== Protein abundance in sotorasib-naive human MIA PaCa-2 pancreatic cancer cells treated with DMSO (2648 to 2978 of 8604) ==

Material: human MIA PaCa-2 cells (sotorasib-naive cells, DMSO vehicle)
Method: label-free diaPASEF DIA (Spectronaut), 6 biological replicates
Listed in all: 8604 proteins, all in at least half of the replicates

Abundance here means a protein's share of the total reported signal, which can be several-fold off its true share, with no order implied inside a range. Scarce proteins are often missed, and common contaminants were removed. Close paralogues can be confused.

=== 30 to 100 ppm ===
001; A0A1W2PRB8 (Cofactor required for Sp1 transcriptional activation subunit 6); AARS2 (Alanine--tRNA ligase, mitochondrial) [Q5JTZ9]; ABHD12 (Lysophosphatidylserine lipase ABHD12) [Q8N2K0]; ABHD15 (Protein ABHD15) [Q6UXT9]; ABI1 (Abl interactor 1) [Q8IZP0]; ABRAXAS2 (BRISC complex subunit Abraxas 2) [Q15018]; ACBD3 (Golgi resident protein GCP60) [Q9H3P7]; ACSL6 (Long-chain-fatty-acid--CoA ligase 6) [Q9UKU0].
ACTN2 (Alpha-actinin-2) [P35609]; ADGRE5 (Adhesion G protein-coupled receptor E5) [P48960]; AHNAK2 (Protein AHNAK2) [Q8IVF2]; ALG1 (Chitobiosyldiphosphodolichol beta-mannosyltransferase) [Q9BT22]; ALKBH7 (Alpha-ketoglutarate-dependent dioxygenase alkB homolog 7, mitochondrial) [Q9BT30]; ANXA4 (Annexin A4) [P09525]; AP1S1 (AP-1 complex subunit sigma-1A) [P61966]; APOOL (MICOS complex subunit MIC27) [Q6UXV4]; ARAP1 (Arf-GAP with Rho-GAP domain, ANK repeat and PH domain-containing protein 1) [Q96P48].
ARHGAP12 (Rho GTPase-activating protein 12) [Q8IWW6]; ARL6IP6 (ADP ribosylation factor like GTPase 6 interacting protein 6) [A0A8I5KQ30]; ARMC10 (Armadillo repeat-containing protein 10) [Q8N2F6]; ARMC8 (Armadillo repeat-containing protein 8) [Q8IUR7]; ASL (Argininosuccinate lyase) [P04424]; ASPH (Aspartyl/asparaginyl beta-hydroxylase) [Q12797]; ATF7IP (Activating transcription factor 7-interacting protein 1) [Q6VMQ6]; ATG9A (Autophagy-related protein 9A) [Q7Z3C6]; ATP2B1 (Plasma membrane calcium-transporting ATPase 1) [P20020].
ATP5PF (ATP synthase peripheral stalk subunit F6, mitochondrial) [P18859]; ATP6V1G1 (V-type proton ATPase subunit G 1) [O75348]; ATXN10 (Ataxin-10) [Q9UBB4]; AURKAIP1 (Small ribosomal subunit protein mS38) [Q9NWT8]; BCAR1 (Breast cancer anti-estrogen resistance protein 1) [P56945]; BCCIP (BRCA2 and CDKN1A-interacting protein) [Q9P287]; BDH1 (D-beta-hydroxybutyrate dehydrogenase, mitochondrial) [Q02338]; BIN1 (Myc box-dependent-interacting protein 1) [O00499]; BIRC6 (Baculoviral IAP repeat containing 6) [A0A8V8TQB4].
C2CD5 (C2 domain-containing protein 5) [Q86YS7]; CASP3 (Caspase-3) [P42574]; CC2D2B (Protein CC2D2B) [Q6DHV5]; CCDC51 (Mitochondrial potassium channel) [Q96ER9]; CCDC85A (Coiled-coil domain-containing protein 85A) [Q96PX6]; CD46 (Membrane cofactor protein) [P15529]; CDC23 (Cell division cycle protein 23 homolog) [Q9UJX2]; CDK12 (Cyclin-dependent kinase 12) [Q9NYV4]; CDK5 (Cyclin-dependent kinase 5) [Q00535].
CDK5RAP1 (Mitochondrial tRNA methylthiotransferase CDK5RAP1) [Q96SZ6]; CFL2 (Cofilin-2) [Q9Y281]; CGNL1 (Cingulin-like protein 1) [Q0VF96]; CHAC2 (Glutathione-specific gamma-glutamylcyclotransferase 2) [Q8WUX2]; CHAF1A (Chromatin assembly factor 1 subunit A) [Q13111]; CHAMP1 (Chromosome alignment-maintaining phosphoprotein 1) [Q96JM3]; CHD2 (Chromodomain-helicase-DNA-binding protein 2) [O14647]; CHMP1A (Charged multivesicular body protein 1a) [Q9HD42]; CHST14 (Carbohydrate sulfotransferase 14) [Q8NCH0].
CLP1 (Polyribonucleotide 5'-hydroxyl-kinase Clp1) [Q92989]; CLPP (ATP-dependent Clp protease proteolytic subunit, mitochondrial) [Q16740]; CMAS (N-acylneuraminate cytidylyltransferase) [Q8NFW8]; CMTR1 (Cap-specific mRNA (nucleoside-2'-O-)-methyltransferase 1) [Q8N1G2]; CNOT3 (CCR4-NOT transcription complex subunit 3) [O75175]; CNOT9 (CCR4-NOT transcription complex subunit 9) [Q92600]; COMMD9 (COMM domain-containing protein 9) [Q9P000]; COPS7A (COP9 signalosome complex subunit 7a) [Q9UBW8]; COQ5 (2-methoxy-6-polyprenyl-1,4-benzoquinol methylase, mitochondrial) [Q5HYK3].
CROCC (Rootletin) [Q5TZA2]; CSRP1 (Cysteine and glycine-rich protein 1) [P21291]; CTNNA1 (Catenin alpha-1) [P35221]; CUL4A (Cullin-4A) [Q13619]; CUTA (Protein CutA) [O60888]; CYP27C1 (Cytochrome P450 27C1) [Q4G0S4]; DCAF1 (DDB1- and CUL4-associated factor 1) [Q9Y4B6]; DCAKD (Dephospho-CoA kinase domain-containing protein) [Q8WVC6]; DDI2 (Protein DDI1 homolog 2) [Q5TDH0].
DDX55 (ATP-dependent RNA helicase DDX55) [Q8NHQ9]; DHTKD1 (2-oxoadipate dehydrogenase complex component E1) [Q96HY7]; DLGAP5 (Disks large-associated protein 5) [Q15398]; DMAP1 (DNA methyltransferase 1-associated protein 1) [Q9NPF5]; DNAJC15 (DnaJ homolog subfamily C member 15) [Q9Y5T4]; DPH2 (2-(3-amino-3-carboxypropyl)histidine synthase subunit 2) [Q9BQC3]; DR1 (Protein Dr1) [Q01658]; DUS4L-BCAP29 (DUS4L-BCAP29 readthrough) [A0A669KB27]; DYNLL2 (Dynein light chain 2, cytoplasmic) [Q96FJ2].
E9PSI1 (Transmembrane 9 superfamily member); EARS2 (Nondiscriminating glutamyl-tRNA synthetase EARS2, mitochondrial) [Q5JPH6]; ECSIT (Evolutionarily conserved signaling intermediate in Toll pathway, mitochondrial) [Q9BQ95]; EHD4 (EH domain-containing protein 4) [Q9H223]; EHMT1 (Histone-lysine N-methyltransferase EHMT1) [Q9H9B1]; EIF1 (Eukaryotic translation initiation factor 1) [P41567]; EMC4 (ER membrane protein complex subunit 4) [Q5J8M3]; EPHB1 (Ephrin type-B receptor 1) [P54762]; EPS8 (Epidermal growth factor receptor kinase substrate 8) [Q12929].
ERBB2 (Receptor tyrosine-protein kinase erbB-2) [P04626]; ERBIN (Erbin) [Q96RT1]; ERI1 (3'-5' exoribonuclease 1) [Q8IV48]; ETHE1 (Persulfide dioxygenase ETHE1, mitochondrial) [O95571]; EXOC2 (Exocyst complex component 2) [Q96KP1]; EXOC4 (Exocyst complex component 4) [Q96A65]; EZH2 (Histone-lysine N-methyltransferase EZH2) [Q15910]; FAHD1 (Oxaloacetate tautomerase FAHD1, mitochondrial) [Q6P587]; FAM50A (Protein FAM50A) [Q14320].
FDX1 (Adrenodoxin, mitochondrial) [P10109]; FIS1 (Mitochondrial fission 1 protein) [Q9Y3D6]; FITM2 (Acyl-coenzyme A diphosphatase FITM2) [Q8N6M3]; FLYWCH2 (FLYWCH family member 2) [Q96CP2]; FOXRED1 (FAD-dependent oxidoreductase domain-containing protein 1) [Q96CU9]; FRG1 (Protein FRG1) [Q14331]; FUNDC2 (FUN14 domain-containing protein 2) [Q9BWH2]; GET4 (Golgi to ER traffic protein 4 homolog) [Q7L5D6]; GFUS (GDP-L-fucose synthase) [Q13630].
GINS2 (DNA replication complex GINS protein PSF2) [Q9Y248]; GINS4 (DNA replication complex GINS protein SLD5) [Q9BRT9]; GIT1 (ARF GTPase-activating protein GIT1) [Q9Y2X7]; GLG1 (Golgi apparatus protein 1) [Q92896]; GMPR2 (GMP reductase 2) [Q9P2T1]; GNL1 (Guanine nucleotide-binding protein-like 1) [P36915]; GNL3L (Guanine nucleotide-binding protein-like 3-like protein) [Q9NVN8]; GNPDA2 (Glucosamine-6-phosphate deaminase 2) [Q8TDQ7]; GPT2 (Alanine aminotransferase 2) [Q8TD30].
GTPBP10 (GTP-binding protein 10) [A4D1E9]; HAX1 (HCLS1-associated protein X-1) [O00165]; HLTF (Helicase-like transcription factor) [Q14527]; HMBS (Porphobilinogen deaminase) [P08397]; HMGCL (Hydroxymethylglutaryl-CoA lyase, mitochondrial) [P35914]; HNRNPLL (Heterogeneous nuclear ribonucleoprotein L-like) [Q8WVV9]; HSD17B7 (3-keto-steroid reductase/17-beta-hydroxysteroid dehydrogenase 7) [P56937]; IFITM3 (Interferon-induced transmembrane protein 3) [Q01628]; ILKAP (Integrin-linked kinase-associated serine/threonine phosphatase 2C) [Q9H0C8].
INTS1 (Integrator complex subunit 1) [Q8N201]; INTS3 (Integrator complex subunit 3) [Q68E01]; INTS5 (Integrator complex subunit 5) [Q6P9B9]; INTS9 (Integrator complex subunit 9) [Q9NV88]; IQCC (IQ domain-containing protein C) [Q4KMZ1]; IQGAP2 (Ras GTPase-activating-like protein IQGAP2) [Q13576]; IRF3 (Interferon regulatory factor 3) [Q14653]; IRGQ (Immunity-related GTPase family Q protein) [Q8WZA9]; ITCH (E3 ubiquitin-protein ligase Itchy homolog) [Q96J02].
ITGA3 (Integrin alpha-3) [P26006]; ITGAV (Integrin alpha-V) [P06756]; JMJD6 (Bifunctional arginine demethylase and lysyl-hydroxylase JMJD6) [Q6NYC1]; JPT2 (Jupiter microtubule associated homolog 2) [Q9H910]; KDM3B (Lysine-specific demethylase 3B) [Q7LBC6]; KIAA2013 (Uncharacterized protein KIAA2013) [Q8IYS2]; KIF23 (Kinesin-like protein KIF23) [Q02241]; KRT20 (Keratin, type I cytoskeletal 20) [P35900]; LAMTOR2 (Ragulator complex protein LAMTOR2) [Q9Y2Q5].
LCOR (Ligand-dependent corepressor) [Q96JN0]; LDLR (Low-density lipoprotein receptor) [P01130]; LEMD2 (LEM domain-containing protein 2) [Q8NC56]; LGALS4 (Galectin-4) [P56470]; LIMS1 (LIM and senescent cell antigen-like-containing domain protein 1) [P48059]; LIN7C (Protein lin-7 homolog C) [Q9NUP9]; LLPH (Protein LLP homolog) [Q9BRT6]; LPCAT1 (Lysophosphatidylcholine acyltransferase 1) [Q8NF37]; LTN1 (E3 ubiquitin-protein ligase listerin) [O94822].
LYPLA2 (Acyl-protein thioesterase 2) [O95372]; LYPLAL1 (Lysophospholipase-like protein 1) [Q5VWZ2]; LYRM7 (Complex III assembly factor LYRM7) [Q5U5X0]; M6PR (Cation-dependent mannose-6-phosphate receptor) [P20645]; MAP4K4 (Mitogen-activated protein kinase kinase kinase kinase 4) [O95819]; MAP7D1 (MAP7 domain-containing protein 1) [Q3KQU3]; MAVS (Mitochondrial antiviral-signaling protein) [Q7Z434]; MAX (Protein max) [P61244]; MCAT (Malonyl-CoA-acyl carrier protein transacylase, mitochondrial) [Q8IVS2].
MEAF6 (Chromatin modification-related protein MEAF6) [Q9HAF1]; MED19 (Mediator of RNA polymerase II transcription subunit 19) [A0JLT2]; MED23 (Mediator of RNA polymerase II transcription subunit 23) [Q9ULK4]; MEN1 (Menin) [O00255]; METTL13 (eEF1A lysine and N-terminal methyltransferase) [Q8N6R0]; MFN1 (Mitofusin-1) [Q8IWA4]; MGME1 (Mitochondrial genome maintenance exonuclease 1) [Q9BQP7]; MIA2 (Melanoma inhibitory activity protein 2) [Q96PC5]; MKLN1 (Muskelin) [Q9UL63].
MRPL27 (Large ribosomal subunit protein bL27m) [Q9P0M9]; MRPL54 (Large ribosomal subunit protein mL54) [Q6P161]; MRPS15 (Small ribosomal subunit protein uS15m) [P82914]; MRPS25 (Small ribosomal subunit protein mS25) [P82663]; MRPS5 (Small ribosomal subunit protein uS5m) [P82675]; MRPS9 (Small ribosomal subunit protein uS9m) [P82933]; MT-ND4 (NADH-ubiquinone oxidoreductase chain 4) [P03905]; MTIF2 (Translation initiation factor IF-2, mitochondrial) [P46199]; MTO1 (5-taurinomethyluridine-[tRNA] synthase subunit MTO1, mitochondrial) [Q9Y2Z2].
MTOR (Serine/threonine-protein kinase mTOR) [P42345]; MTPAP (Poly(A) RNA polymerase, mitochondrial) [Q9NVV4]; MYL9 (Myosin regulatory light polypeptide 9) [P24844]; NAB2 (NGFI-A-binding protein 2) [Q15742]; NAPG (Gamma-soluble NSF attachment protein) [Q99747]; NBN (Nibrin) [O60934]; NDUFA11 (NADH dehydrogenase [ubiquinone] 1 alpha subcomplex subunit 11) [Q86Y39]; NDUFA6 (NADH dehydrogenase [ubiquinone] 1 alpha subcomplex subunit 6) [P56556]; NDUFAF7 (Protein arginine methyltransferase NDUFAF7, mitochondrial) [Q7L592].
NDUFB5 (NADH dehydrogenase [ubiquinone] 1 beta subcomplex subunit 5, mitochondrial) [O43674]; NDUFB9 (NADH dehydrogenase [ubiquinone] 1 beta subcomplex subunit 9) [Q9Y6M9]; NDUFS5 (NADH dehydrogenase [ubiquinone] iron-sulfur protein 5) [O43920]; NECAP2 (Adaptin ear-binding coat-associated protein 2) [Q9NVZ3]; NELFE (Negative elongation factor E) [P18615]; NHLRC2 (NHL repeat-containing protein 2) [Q8NBF2]; NIF3L1 (NIF3-like protein 1) [Q9GZT8]; NIPSNAP2 (Protein NipSnap homolog 2) [O75323]; NOP9 (Nucleolar protein 9) [Q86U38].
NOPCHAP1 (NOP protein chaperone 1) [Q8N5I9]; NRAS (GTPase NRas) [P01111]; NUDCD1 (NudC domain-containing protein 1) [Q96RS6]; NUDT16 (U8 snoRNA-decapping enzyme) [Q96DE0]; NUDT16L1 (Tudor-interacting repair regulator protein) [Q9BRJ7]; NUFIP2 (FMR1-interacting protein NUFIP2) [Q7Z417]; NUMB (Protein numb homolog) [P49757]; OTUB1 (Ubiquitin thioesterase OTUB1) [Q96FW1]; OTUD4 (OTU domain-containing protein 4) [Q01804].
PACSIN3 (Protein kinase C and casein kinase substrate in neurons protein 3) [Q9UKS6]; PAK1 (Serine/threonine-protein kinase PAK 1) [Q13153]; PDCL3 (Phosducin-like protein 3) [Q9H2J4]; PDXK (Pyridoxal kinase) [O00764]; PEX11B (Peroxisomal membrane protein 11B) [O96011]; PEX3 (Peroxisomal biogenesis factor 3) [P56589]; PFDN1 (Prefoldin subunit 1) [O60925]; PGGT1B (Geranylgeranyl transferase type-1 subunit beta) [P53609]; PHAX (Phosphorylated adapter RNA export protein) [Q9H814].
PIGT (GPI-anchor transamidase component PIGT) [Q969N2]; PLEKHF1 (Pleckstrin homology domain-containing family F member 1) [Q96S99]; PM20D2 (Xaa-Arg dipeptidase) [Q8IYS1]; PMM2 (Phosphomannomutase 2) [O15305]; PNPLA6 (Patatin-like phospholipase domain-containing protein 6) [Q8IY17]; POGLUT3 (Protein O-glucosyltransferase 3) [Q7Z4H8]; POLE (DNA polymerase epsilon catalytic subunit A) [Q07864]; POLR1D (DNA-directed RNA polymerases I and III subunit RPAC2) [P0DPB6]; POLR2G (DNA-directed RNA polymerase II subunit RPB7) [P62487].
POM121C (Nuclear envelope pore membrane protein POM 121C) [A8CG34]; PPIL4 (Peptidyl-prolyl cis-trans isomerase-like 4) [Q8WUA2]; PPM1F (Protein phosphatase 1F) [P49593]; PPP1R10 (Serine/threonine-protein phosphatase 1 regulatory subunit 10) [Q96QC0]; PPP2R5C (Serine/threonine-protein phosphatase 2A 56 kDa regulatory subunit gamma isoform) [Q13362]; PPP2R5D (Serine/threonine-protein phosphatase 2A 56 kDa regulatory subunit delta isoform) [Q14738]; PPP4R1 (Serine/threonine-protein phosphatase 4 regulatory subunit 1) [Q8TF05]; PRKAG1 (5'-AMP-activated protein kinase subunit gamma-1) [P54619]; PRPF38A (Pre-mRNA-splicing factor 38A) [Q8NAV1].
PRPF38B (Pre-mRNA-splicing factor 38B) [Q5VTL8]; PTDSS2 (Phosphatidylserine synthase 2) [Q9BVG9]; PTTG1IP (Pituitary tumor-transforming gene 1 protein-interacting protein) [P53801]; QRSL1 (Glutamyl-tRNA(Gln) amidotransferase subunit A, mitochondrial) [Q9H0R6]; QTRT2 (Queuine tRNA-ribosyltransferase accessory subunit 2) [Q9H974]; RAB27B (Ras-related protein Rab-27B) [O00194]; RAB3GAP1 (Rab3 GTPase-activating protein catalytic subunit) [Q15042]; RABIF (Guanine nucleotide exchange factor MSS4) [P47224]; RARS2 (Probable arginine--tRNA ligase, mitochondrial) [Q5T160].
RBM12B (RNA-binding protein 12B) [Q8IXT5]; RBM6 (RNA-binding protein 6) [P78332]; RCOR1 (REST corepressor 1) [Q9UKL0]; RFC1 (Replication factor C subunit 1) [P35251]; RNF114 (E3 ubiquitin-protein ligase RNF114) [Q9Y508]; RNF141 (RING finger protein 141) [Q8WVD5]; RNF181 (E3 ubiquitin-protein ligase RNF181) [Q9P0P0]; ROCK2 (Rho-associated protein kinase 2) [O75116]; ROMO1 (Reactive oxygen species modulator 1) [P60602].
RPA3 (Replication protein A 14 kDa subunit) [P35244]; RPS6KA3 (Ribosomal protein S6 kinase alpha-3) [P51812]; RRP7A (Ribosomal RNA-processing protein 7 homolog A) [Q9Y3A4]; RTN4IP1 (NAD(P)H oxidoreductase RTN4IP1, mitochondrial) [Q8WWV3]; S100P (Protein S100-P) [P25815]; SF3B5 (Splicing factor 3B subunit 5) [Q9BWJ5]; SFT2D3 (Vesicle transport protein SFT2C) [Q587I9]; SIGMAR1 (Sigma non-opioid intracellular receptor 1) [Q99720]; SLC20A1 (Sodium-dependent phosphate transporter 1) [Q8WUM9].
SLC25A19 (Mitochondrial thiamine pyrophosphate carrier) [Q9HC21]; SLC25A20 (Mitochondrial carnitine/acylcarnitine carrier protein) [O43772]; SLC30A7 (Zinc transporter 7) [Q8NEW0]; SLC5A6 (Sodium-dependent multivitamin transporter) [Q9Y289]; SMN1 (Survival motor neuron protein) [Q16637]; SMYD5 (Protein-lysine N-trimethyltransferase SMYD5) [Q6GMV2]; SNIP1 (Smad nuclear-interacting protein 1) [Q8TAD8]; SNX6 (Sorting nexin-6) [Q9UNH7]; SPCS1 (Signal peptidase complex subunit 1) [A0A5F9YFS9].
STMN3 (Stathmin-3) [Q9NZ72]; STRBP (Spermatid perinuclear RNA-binding protein) [Q96SI9]; STUB1 (E3 ubiquitin-protein ligase CHIP) [Q9UNE7]; STX12 (Syntaxin-12) [Q86Y82]; STX7 (Syntaxin-7) [O15400]; SUGP1 (SURP and G-patch domain-containing protein 1) [Q8IWZ8]; SURF1 (Surfeit locus protein 1) [Q15526]; SUZ12 (Polycomb protein SUZ12) [Q15022]; SYNGR1 (Synaptogyrin-1) [O43759].
TAMM41 (Phosphatidate cytidylyltransferase, mitochondrial) [Q96BW9]; TAOK1 (Serine/threonine-protein kinase TAO1) [Q7L7X3]; TAPBP (Tapasin) [O15533]; TBC1D13 (TBC1 domain family member 13) [Q9NVG8]; TBC1D15 (TBC1 domain family member 15) [Q8TC07]; TBC1D4 (TBC1 domain family member 4) [O60343]; TDP2 (Tyrosyl-DNA phosphodiesterase 2) [O95551]; THUMPD1 (THUMP domain-containing protein 1) [Q9NXG2]; THYN1 (Thymocyte nuclear protein 1) [Q9P016].
TIMM21 (Mitochondrial import inner membrane translocase subunit Tim21) [Q9BVV7]; TMCC3 (Transmembrane and coiled-coil domain protein 3) [Q9ULS5]; TMED2 (Transmembrane emp24 domain-containing protein 2) [Q15363]; TMEM165 (Putative divalent cation/proton antiporter TMEM165) [Q9HC07]; TMEM177 (Transmembrane protein 177) [Q53S58]; TMEM30A (Cell cycle control protein 50A) [Q9NV96]; TMEM41A (Transmembrane protein 41A) [Q96HV5]; TMEM41B (Transmembrane protein 41B) [Q5BJD5]; TMUB1 (Transmembrane and ubiquitin-like domain-containing protein 1) [Q9BVT8].
TMX2 (Thioredoxin-related transmembrane protein 2) [Q9Y320]; TRAPPC5 (Trafficking protein particle complex subunit 5) [Q8IUR0]; TSSC4 (U5 small nuclear ribonucleoprotein TSSC4) [Q9Y5U2]; TTC27 (Tetratricopeptide repeat protein 27) [Q6P3X3]; TTC4 (Tetratricopeptide repeat protein 4) [O95801]; TTL (Tubulin--tyrosine ligase) [Q8NG68]; TUBGCP2 (Gamma-tubulin complex component 2) [Q9BSJ2]; TXLNA (Alpha-taxilin) [P40222]; UBA52 (Ubiquitin-60S ribosomal protein L40) [M0R2S1].
UBA6 (Ubiquitin-like modifier-activating enzyme 6) [A0AVT1]; UBE2O ((E3-independent) E2 ubiquitin-conjugating enzyme) [Q9C0C9]; UBE4A (Ubiquitin conjugation factor E4 A) [Q14139]; UHRF2 (E3 ubiquitin-protein ligase UHRF2) [Q96PU4]; UQCC5 (Ubiquinol-cytochrome c reductase complex assembly factor 5) [Q8WVI0]; USP36 (Ubiquitin carboxyl-terminal hydrolase 36) [Q9P275]; UTP3 (Something about silencing protein 10) [Q9NQZ2]; UXT (Protein UXT) [Q9UBK9]; VIRMA (Protein virilizer homolog) [Q69YN4].
VPS13C (Intermembrane lipid transfer protein VPS13C) [Q709C8]; VPS16 (Vacuolar protein sorting-associated protein 16 homolog) [Q9H269]; VPS72 (Vacuolar protein sorting-associated protein 72 homolog) [Q15906]; WASF1 (Actin-binding protein WASF1) [Q92558]; WASF2 (Actin-binding protein WASF2) [Q9Y6W5]; WDR33 (pre-mRNA 3' end processing protein WDR33) [Q9C0J8]; WDR35 (WD repeat-containing protein 35) [Q9P2L0]; WDR4 (tRNA (guanine-N(7)-)-methyltransferase non-catalytic subunit WDR4) [P57081]; WDR70 (WD repeat-containing protein 70) [Q9NW82].
WIZ (WIZ zinc finger) [A0A669KAV7]; WNK1 (Serine/threonine-protein kinase WNK1) [Q9H4A3]; XPOT (Exportin-T) [O43592]; YTHDC1 (YTH domain-containing protein 1) [Q96MU7]; YY1 (Transcriptional repressor protein YY1) [P25490]; ZNF593 (Zinc finger protein 593) [O00488]; ZNF865 (Zinc finger protein 865) [P0CJ78].